# Proteins of human 201B7 induced pluripotent stem cells [1-418 of 1673]

201B7 is a widely used human induced pluripotent stem cell line, made by reprogramming adult skin fibroblasts with the transcription factors OCT3/4, SOX2, KLF4 and c-MYC. Whole-cell protein digests were analysed in a single long liquid chromatography run, without fractionation, on a meter-long monolithic silica capillary column coupled to tandem mass spectrometry.

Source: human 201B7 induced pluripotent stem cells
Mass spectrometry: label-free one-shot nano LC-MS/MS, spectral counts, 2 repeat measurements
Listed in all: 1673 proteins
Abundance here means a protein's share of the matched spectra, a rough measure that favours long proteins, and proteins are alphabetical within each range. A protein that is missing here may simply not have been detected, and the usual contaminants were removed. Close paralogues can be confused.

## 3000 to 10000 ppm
ACTB Actin, cytoplasmic 1
ALDOA Fructose-bisphosphate aldolase A
CALR Calreticulin
CLTC Clathrin heavy chain 1
DHX9 ATP-dependent RNA helicase A
DYNC1H1 Cytoplasmic dynein 1 heavy chain 1
EEF2 Elongation factor 2
ENO1 Alpha-enolase
FASN Fatty acid synthase
FLNA Filamin-A
GAPDH Glyceraldehyde-3-phosphate dehydrogenase
HNRNPA1 Heterogeneous nuclear ribonucleoprotein A1
HNRNPK Heterogeneous nuclear ribonucleoprotein K
HNRNPM Heterogeneous nuclear ribonucleoprotein M
HSP90AA1 Heat shock protein HSP 90-alpha
HSP90AB1 Heat shock protein HSP 90-beta
HSP90B1 Endoplasmin
HSPA5 Endoplasmic reticulum chaperone BiP
HSPA8 Heat shock cognate 71 kDa protein
HSPA9 Stress-70 protein, mitochondrial
HSPD1 60 kDa heat shock protein, mitochondrial
ILF3 Interleukin enhancer-binding factor 3
LRPPRC Leucine-rich PPR motif-containing protein, mitochondrial
MYH10 Myosin-10
MYH9 Myosin-9
PDIA3 Protein disulfide-isomerase A3
PKM Pyruvate kinase PKM
PRKDC DNA-dependent protein kinase catalytic subunit
PRPF8 Pre-mRNA-processing-splicing factor 8
SPTAN1 Spectrin alpha chain, non-erythrocytic 1
TKT Transketolase
TUBA1B Tubulin alpha-1B chain
TUBB Tubulin beta chain
VCL Vinculin

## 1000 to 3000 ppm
AARS1 Alanine--tRNA ligase, cytoplasmic
AASS Alpha-aminoadipic semialdehyde synthase, mitochondrial
ACLY ATP-citrate synthase
ACTN1 Alpha-actinin-1
ACTN4 Alpha-actinin-4
ADAR Double-stranded RNA-specific adenosine deaminase
AHCY Adenosylhomocysteinase
AKAP12 A-kinase anchor protein 12
AKR1B1 Aldo-keto reductase family 1 member B1
ALDH18A1 Delta-1-pyrroline-5-carboxylate synthase
ANXA5 Annexin A5
ANXA6 Annexin A6
ATIC Bifunctional purine biosynthesis protein ATIC
ATP1A1 Sodium/potassium-transporting ATPase subunit alpha-1
ATP5F1A ATP synthase F(1) complex subunit alpha, mitochondrial
ATP5F1B ATP synthase F(1) complex subunit beta, mitochondrial
BASP1 Brain acid soluble protein 1
C1QBP Complement component 1 Q subcomponent-binding protein, mitochondrial
CAD Multifunctional protein CAD
CAND1 Cullin-associated NEDD8-dissociated protein 1
CANX Calnexin
CCT2 T-complex protein 1 subunit beta
CCT3 T-complex protein 1 subunit gamma
CCT5 T-complex protein 1 subunit epsilon
CCT7 T-complex protein 1 subunit eta
CCT8 T-complex protein 1 subunit theta
CFL1 Cofilin-1
CLIC4 Chloride intracellular channel protein 4
COPA Coatomer subunit alpha
CSE1L Exportin-2
CTNNA1 Catenin alpha-1
DARS1 Aspartate--tRNA ligase, cytoplasmic
DBN1 Drebrin
DDX17 Probable ATP-dependent RNA helicase DDX17
DDX21 Nucleolar RNA helicase 2
DDX39B Spliceosome RNA helicase DDX39B
DDX3X ATP-dependent RNA helicase DDX3X
DDX5 Probable ATP-dependent RNA helicase DDX5
DHX15 ATP-dependent RNA helicase DHX15
DNMT3B DNA (cytosine-5)-methyltransferase 3B
DPYSL2 Dihydropyrimidinase-related protein 2
DPYSL3 Dihydropyrimidinase-related protein 3
EEF1A1 Elongation factor 1-alpha 1
EIF3A Eukaryotic translation initiation factor 3 subunit A
EIF4A1 Eukaryotic initiation factor 4A-I
EIF4G1 Eukaryotic translation initiation factor 4 gamma 1
EPRS1 Bifunctional glutamate/proline--tRNA ligase
EZR Ezrin
FKBP4 Peptidyl-prolyl cis-trans isomerase FKBP4
FLNB Filamin-B
FUBP1 Far upstream element-binding protein 1
GANAB Neutral alpha-glucosidase AB
GART Trifunctional purine biosynthetic protein adenosine-3
GDI2 Rab GDP dissociation inhibitor beta
GLG1 Golgi apparatus protein 1
GTF2I General transcription factor II-I
H1-4 Histone H1.4
H1-5 Histone H1.5
H2AC1 Histone H2A type 1-A
H2BC5 Histone H2B type 1-D
H3C1 Histone H3.1
H4C1 Histone H4
HK1 Hexokinase-1
HMGA1 High mobility group protein HMG-I/HMG-Y
HNRNPA2B1 Heterogeneous nuclear ribonucleoproteins A2/B1
HNRNPA3 Heterogeneous nuclear ribonucleoprotein A3
HNRNPC Heterogeneous nuclear ribonucleoproteins C1/C2
HNRNPD Heterogeneous nuclear ribonucleoprotein D0
HNRNPH1 Heterogeneous nuclear ribonucleoprotein H
HNRNPL Heterogeneous nuclear ribonucleoprotein L
HNRNPR Heterogeneous nuclear ribonucleoprotein R
HNRNPU Heterogeneous nuclear ribonucleoprotein U
HSD17B4 Peroxisomal multifunctional enzyme type 2
HSPA1A Heat shock 70 kDa protein 1A
HSPA4 Heat shock 70 kDa protein 4
HSPH1 Heat shock protein 105 kDa
HYOU1 Hypoxia up-regulated protein 1
IARS1 Isoleucine--tRNA ligase, cytoplasmic
IDH1 Isocitrate dehydrogenase [NADP] cytoplasmic
IGF2BP1 Insulin-like growth factor 2 mRNA-binding protein 1
IGF2BP3 Insulin-like growth factor 2 mRNA-binding protein 3
IMMT MICOS complex subunit MIC60
IPO5 Importin-5
IQGAP1 Ras GTPase-activating-like protein IQGAP1
KHDRBS1 KH domain-containing, RNA-binding, signal transduction-associated protein 1
KHSRP Far upstream element-binding protein 2
KPNB1 Importin subunit beta-1
KRT18 Keratin, type I cytoskeletal 18
L1TD1 LINE-1 type transposase domain-containing protein 1
LASP1 LIM and SH3 domain protein 1
LDHB L-lactate dehydrogenase B chain
LIN28A Protein lin-28 homolog A
LMNB1 Lamin-B1
MAP4 Microtubule-associated protein 4
MARCKS Myristoylated alanine-rich C-kinase substrate
MARS1 Methionine--tRNA ligase, cytoplasmic
MATR3 Matrin-3
MCM2 DNA replication licensing factor MCM2
MCM3 DNA replication licensing factor MCM3
MCM4 DNA replication licensing factor MCM4
MCM6 DNA replication licensing factor MCM6
MDH2 Malate dehydrogenase, mitochondrial
MKI67 Proliferation marker protein Ki-67
MSH6 DNA mismatch repair protein Msh6
MTHFD1 C-1-tetrahydrofolate synthase, cytoplasmic
NARS1 Asparagine--tRNA ligase, cytoplasmic
NASP Nuclear autoantigenic sperm protein
NCL Nucleolin
NONO Non-POU domain-containing octamer-binding protein
NPM1 Nucleophosmin
NUMA1 Nuclear mitotic apparatus protein 1
P4HB Protein disulfide-isomerase
PA2G4 Proliferation-associated protein 2G4
PABPC1 Polyadenylate-binding protein 1
PARP1 Poly [ADP-ribose] polymerase 1
PCBP1 Poly(rC)-binding protein 1
PDIA4 Protein disulfide-isomerase A4
PDIA6 Protein disulfide-isomerase A6
PEBP1 Phosphatidylethanolamine-binding protein 1
PFN1 Profilin-1
PGAM1 Phosphoglycerate mutase 1
PGK1 Phosphoglycerate kinase 1
PHB1 Prohibitin 1
PHB2 Prohibitin-2
PHGDH D-3-phosphoglycerate dehydrogenase
PLEC Plectin
PPIA Peptidyl-prolyl cis-trans isomerase A
PPM1G Protein phosphatase 1G
PRDX6 Peroxiredoxin-6
PRPF19 Pre-mRNA-processing factor 19
PSIP1 PC4 and SFRS1-interacting protein
PSMC2 26S proteasome regulatory subunit 7
PSMD2 26S proteasome non-ATPase regulatory subunit 2
PTBP1 Polypyrimidine tract-binding protein 1
RACK1 Small ribosomal subunit protein RACK1
RANBP2 E3 SUMO-protein ligase RanBP2
RBMX RNA-binding motif protein, X chromosome
RCC2 Protein RCC2
RIF1 Telomere-associated protein RIF1
RPL17 Large ribosomal subunit protein uL22
RPL28 Large ribosomal subunit protein eL28
RPL32 Large ribosomal subunit protein eL32
RPL4 Large ribosomal subunit protein uL4
RPL5 Large ribosomal subunit protein uL18
RPL6 Large ribosomal subunit protein eL6
RPL8 Large ribosomal subunit protein uL2
RPLP0 Large ribosomal subunit protein uL10
RPN1 Dolichyl-diphosphooligosaccharide--protein glycosyltransferase subunit 1
RPS2 Small ribosomal subunit protein uS5
RPS3 Small ribosomal subunit protein uS3
RPS3A Small ribosomal subunit protein eS1
RPS4X Small ribosomal subunit protein eS4, X isoform
RPS5 Small ribosomal subunit protein uS7
RPSA Small ribosomal subunit protein uS2
SEPTIN9 Septin-9
SERBP1 SERPINE1 mRNA-binding protein 1
SERPINH1 Serpin H1
SF3A1 Splicing factor 3A subunit 1
SF3B1 Splicing factor 3B subunit 1
SF3B3 Splicing factor 3B subunit 3
SFPQ Splicing factor, proline- and glutamine-rich
SHMT2 Serine hydroxymethyltransferase, mitochondrial
SLC25A5 ADP/ATP translocase 2
SMARCA5 SWI/SNF-related matrix-associated actin-dependent regulator of chromatin subfamily A member 5
SND1 Staphylococcal nuclease domain-containing protein 1
SNRNP200 U5 small nuclear ribonucleoprotein 200 kDa helicase
SNRPD2 Small nuclear ribonucleoprotein Sm D2
SPTBN1 Spectrin beta chain, non-erythrocytic 1
SRRT Serrate RNA effector molecule homolog
SRSF1 Serine/arginine-rich splicing factor 1
SSB Lupus La protein
STIP1 Stress-induced-phosphoprotein 1
SUPT16H FACT complex subunit SPT16
SYNCRIP Heterogeneous nuclear ribonucleoprotein Q
TARS1 Threonine--tRNA ligase 1, cytoplasmic
TCP1 T-complex protein 1 subunit alpha
TLN1 Talin-1
TOP2A DNA topoisomerase 2-alpha
TPI1 Triosephosphate isomerase
TPM4 Tropomyosin alpha-4 chain
TPR Nucleoprotein TPR
TRIM28 Transcription intermediary factor 1-beta
UBA1 Ubiquitin-like modifier-activating enzyme 1
UGP2 UTP--glucose-1-phosphate uridylyltransferase
USP9X Ubiquitin carboxyl-terminal hydrolase 9X
VCP Transitional endoplasmic reticulum ATPase
VDAC1 Non-selective voltage-gated ion channel VDAC1
WDR1 WD repeat-containing protein 1
XPO1 Exportin-1
XRCC5 X-ray repair cross-complementing protein 5
XRCC6 X-ray repair cross-complementing protein 6
YARS1 Tyrosine--tRNA ligase, cytoplasmic
YBX1 Y-box-binding protein 1
YWHAE 14-3-3 protein epsilon
YWHAH 14-3-3 protein eta
YWHAZ 14-3-3 protein zeta/delta

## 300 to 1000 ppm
ACACA Acetyl-CoA carboxylase 1
ACIN1 Apoptotic chromatin condensation inducer in the nucleus
AIFM1 Apoptosis-inducing factor 1, mitochondrial
ALDH7A1 Alpha-aminoadipic semialdehyde dehydrogenase
ANXA2 Annexin A2
APEX1 DNA repair nuclease/redox regulator APEX1
APOE Apolipoprotein E
ARCN1 Coatomer subunit delta
ATP2A2 Sarcoplasmic/endoplasmic reticulum calcium ATPase 2
BUB3 Mitotic checkpoint protein BUB3
CALU Calumenin
CBX1 Chromobox protein homolog 1
CCT4 T-complex protein 1 subunit delta
CDC42 Cell division control protein 42 homolog
CDC5L Cell division cycle 5-like protein
CDH1 Cadherin-1
CHD4 Chromodomain-helicase-DNA-binding protein 4
CHMP4B Charged multivesicular body protein 4b
CKAP4 Cytoskeleton-associated protein 4
CKAP5 Cytoskeleton-associated protein 5
CKB Creatine kinase B-type
CLIC1 Chloride intracellular channel protein 1
CNDP2 Cytosolic non-specific dipeptidase
CNN3 Calponin-3
CS Citrate synthase, mitochondrial
CSDE1 Cold shock domain-containing protein E1
CTPS2 CTP synthase 2
CTSC Dipeptidyl peptidase 1
CTSD Cathepsin D
CYP2S1 Cytochrome P450 2S1
DDX1 ATP-dependent RNA helicase DDX1
DDX19A ATP-dependent RNA helicase DDX19A
DKC1 H/ACA ribonucleoprotein complex subunit DKC1
DLST Dihydrolipoyllysine-residue succinyltransferase component of 2-oxoglutarate dehydrogenase complex, mitochondrial
DNMT1 DNA (cytosine-5)-methyltransferase 1
EDF1 Endothelial differentiation-related factor 1
EEF1G Elongation factor 1-gamma
EFTUD2 116 kDa U5 small nuclear ribonucleoprotein component
EIF3B Eukaryotic translation initiation factor 3 subunit B
EIF3CL Eukaryotic translation initiation factor 3 subunit C-like protein
EIF3D Eukaryotic translation initiation factor 3 subunit D
EIF3E Eukaryotic translation initiation factor 3 subunit E
EIF4A3 Eukaryotic initiation factor 4A-III
EIF5A Eukaryotic translation initiation factor 5A-1
FDFT1 Squalene synthase
FSCN1 Fascin
G3BP1 Ras GTPase-activating protein-binding protein 1
GARS1 Glycine--tRNA ligase
GCN1 Stalled ribosome sensor GCN1
GNB1 Guanine nucleotide-binding protein G(I)/G(S)/G(T) subunit beta-1
GOT2 Aspartate aminotransferase, mitochondrial
GSTP1 Glutathione S-transferase P
H2AZ1 Histone H2A.Z
HCFC1 Host cell factor 1
HDGF Hepatoma-derived growth factor
HDLBP Vigilin
HK2 Hexokinase-2
HMGB1 High mobility group protein B1
HMGB3 High mobility group protein B3
HNRNPA0 Heterogeneous nuclear ribonucleoprotein A0
HNRNPAB Heterogeneous nuclear ribonucleoprotein A/B
HNRNPF Heterogeneous nuclear ribonucleoprotein F
HNRNPH3 Heterogeneous nuclear ribonucleoprotein H3
HNRNPUL2 Heterogeneous nuclear ribonucleoprotein U-like protein 2
HSD17B10 3-hydroxyacyl-CoA dehydrogenase type-2
HSPE1 10 kDa heat shock protein, mitochondrial
HUWE1 E3 ubiquitin-protein ligase HUWE1
IDH2 Isocitrate dehydrogenase [NADP], mitochondrial
IMPDH2 Inosine-5'-monophosphate dehydrogenase 2
KRT19 Keratin, type I cytoskeletal 19
KTN1 Kinectin
LARS1 Leucine--tRNA ligase, cytoplasmic
LDHA L-lactate dehydrogenase A chain
LMNB2 Lamin-B2
MACF1 Microtubule-actin cross-linking factor 1, isoforms 1/2/3/4/5
MACROH2A1 Core histone macro-H2A.1
MAP1B Microtubule-associated protein 1B
MCM5 DNA replication licensing factor MCM5
MCM7 DNA replication licensing factor MCM7
MDH1 Malate dehydrogenase, cytoplasmic
MDN1 Midasin
MFGE8 Lactadherin
MSN Moesin
MTREX Exosome RNA helicase MTR4
NAP1L1 Nucleosome assembly protein 1-like 1
NES Nestin
NHERF1 Na(+)/H(+) exchange regulatory cofactor NHE-RF1
NOP56 Nucleolar protein 56
NOP58 Nucleolar protein 58
NPEPPS Puromycin-sensitive aminopeptidase
NUDC Nuclear migration protein nudC
NUP155 Nuclear pore complex protein Nup155
NUP205 Nuclear pore complex protein Nup205
PCBP2 Poly(rC)-binding protein 2
PCNA Proliferating cell nuclear antigen
PFAS Phosphoribosylformylglycinamidine synthase
PLS3 Plastin-3
PODXL Podocalyxin
PPP2R1A Serine/threonine-protein phosphatase 2A 65 kDa regulatory subunit A alpha isoform
PRDX1 Peroxiredoxin-1
PRDX2 Peroxiredoxin-2
PRKCSH Glucosidase 2 subunit beta
PSAP Prosaposin
PSMA2 Proteasome subunit alpha type-2
PSMA5 Proteasome subunit alpha type-5
PSMA6 Proteasome subunit alpha type-6
PSMC1 26S proteasome regulatory subunit 4
PSMC4 26S proteasome regulatory subunit 6B
PSMD1 26S proteasome non-ATPase regulatory subunit 1
PSMD11 26S proteasome non-ATPase regulatory subunit 11
PUF60 Poly(U)-binding-splicing factor PUF60
QARS1 Glutamine--tRNA ligase
RAN GTP-binding nuclear protein Ran
RANBP1 Ran-specific GTPase-activating protein
RARS1 Arginine--tRNA ligase, cytoplasmic
RBM39 RNA-binding protein 39
RPA1 Replication protein A 70 kDa DNA-binding subunit
RPL10 Large ribosomal subunit protein uL16
RPL12 Large ribosomal subunit protein uL11
RPL14 Large ribosomal subunit protein eL14
RPL15 Large ribosomal subunit protein eL15
RPL18A Large ribosomal subunit protein eL20
RPL26 Large ribosomal subunit protein uL24
RPL29 Large ribosomal subunit protein eL29
RPL3 Large ribosomal subunit protein uL3
RPL31 Large ribosomal subunit protein eL31
RPL35 Large ribosomal subunit protein uL29
RPL7 Large ribosomal subunit protein uL30
RPL7A Large ribosomal subunit protein eL8
RPL9 Large ribosomal subunit protein uL6
RPN2 Dolichyl-diphosphooligosaccharide--protein glycosyltransferase subunit 2
RPS11 Small ribosomal subunit protein uS17
RPS18 Small ribosomal subunit protein uS13
RPS26 Small ribosomal subunit protein eS26
RPS6 Small ribosomal subunit protein eS6
RPS7 Small ribosomal subunit protein eS7
RPS8 Small ribosomal subunit protein eS8
RPS9 Small ribosomal subunit protein uS4
RRBP1 Ribosome-binding protein 1
RUVBL1 RuvB-like 1
RUVBL2 RuvB-like 2
SEPHS1 Selenide, water dikinase 1
SERPINB9 Serpin B9
SET Protein SET
SF3B2 Splicing factor 3B subunit 2
SLC25A13 Electrogenic aspartate/glutamate antiporter SLC25A13, mitochondrial
SLC25A3 Solute carrier family 25 member 3
SLC3A2 Amino acid transporter heavy chain SLC3A2
SMARCA4 SWI/SNF-related matrix-associated actin-dependent regulator of chromatin subfamily A member 4
SMARCC1 SWI/SNF complex subunit SMARCC1
SMC1A Structural maintenance of chromosomes protein 1A
SMC3 Structural maintenance of chromosomes protein 3
SMU1 WD40 repeat-containing protein SMU1
SOD1 Superoxide dismutase [Cu-Zn]
SRP68 Signal recognition particle subunit SRP68
SRRM2 Serine/arginine repetitive matrix protein 2
SRSF3 Serine/arginine-rich splicing factor 3
SRSF9 Serine/arginine-rich splicing factor 9
SUGT1 Protein SGT1 homolog
TAGLN Transgelin
TBCA Tubulin-specific chaperone A
TCOF1 Treacle protein
THRAP3 Thyroid hormone receptor-associated protein 3
TJP1 Tight junction protein 1
TNKS1BP1 182 kDa tankyrase-1-binding protein
TNPO1 Transportin-1
TOMM70 Mitochondrial import receptor subunit TOM70
TOP2B DNA topoisomerase 2-beta
TPM1 Tropomyosin alpha-1 chain
TRA2B Transformer-2 protein homolog beta
TRAP1 Heat shock protein 75 kDa, mitochondrial
TRIM71 E3 ubiquitin-protein ligase TRIM71
TTLL12 Tubulin--tyrosine ligase-like protein 12
TUBB2A Tubulin beta-2A chain
TUFM Elongation factor Tu, mitochondrial
U2AF2 Splicing factor U2AF 65 kDa subunit
UBA2 SUMO-activating enzyme subunit 2
UBA52 Ubiquitin-ribosomal protein eL40 fusion protein
UBE2I SUMO-conjugating enzyme UBC9
UBE2N Ubiquitin-conjugating enzyme E2 N
UBR4 E3 ubiquitin-protein ligase UBR4
UGDH UDP-glucose 6-dehydrogenase
UQCRC1 Cytochrome b-c1 complex subunit 1, mitochondrial
UQCRC2 Cytochrome b-c1 complex subunit 2, mitochondrial
USO1 General vesicular transport factor p115
VARS1 Valine--tRNA ligase
YWHAG 14-3-3 protein gamma
YWHAQ 14-3-3 protein theta

Beside the usual cytoskeletal, chaperone and glycolytic proteins, the top of the list holds proteins typical of embryonic and pluripotent cells, such as L1TD1, IGF2BP1 and HMGA1. Values are each protein's share of all spectral counts, not absolute amounts, and the two replicates are technical repeats of one cell sample. Spectral counting favours long proteins, so very large ones such as DNA-PKcs (PRKDC), cytoplasmic dynein heavy chain and the spectrins rank higher than their molar amounts would suggest.